**PAWR, Pro-apoptotic WT1 regulator, Bos taurus**

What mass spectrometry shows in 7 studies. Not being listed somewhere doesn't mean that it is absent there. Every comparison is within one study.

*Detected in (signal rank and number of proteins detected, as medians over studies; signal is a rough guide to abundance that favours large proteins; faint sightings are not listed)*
* endometrial epithelial cells | #940 of 1700 (1 study)
* blastocyst | #1100 of 2300 (1 study)
* kidney | #2100 of 5200 (1 study)
* granulosa cells | #1900 of 4100 (1 study)
* submandibular gland | #2000 of 3100 (1 study)
* myoblasts | #3000 of 4800 (1 study)

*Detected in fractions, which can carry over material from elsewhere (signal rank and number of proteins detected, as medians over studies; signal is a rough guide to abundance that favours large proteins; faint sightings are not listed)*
* oviduct, decellularized extracellular matrix | #320 of 2500 (1 study)
* ovarian medulla, decellularized extracellular matrix | #600 of 2200 (1 study)

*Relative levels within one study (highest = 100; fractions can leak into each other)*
* oviduct decellularized extracellular matrix 100, ovarian medulla decellularized extracellular matrix 45, ovarian cortex decellularized extracellular matrix 29, endometrium decellularized extracellular matrix 12

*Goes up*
* conventional differentiation medium vs undifferentiated myoblasts in myoblast medium [primary bovine myoblast lines derived from skeletal muscle and expanded in culture]: 1.6-fold (n=2)

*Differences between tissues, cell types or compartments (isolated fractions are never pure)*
* endometrium vs oviduct [Bos taurus decellularized extracellular matrix]: 8.5-fold lower (n=10)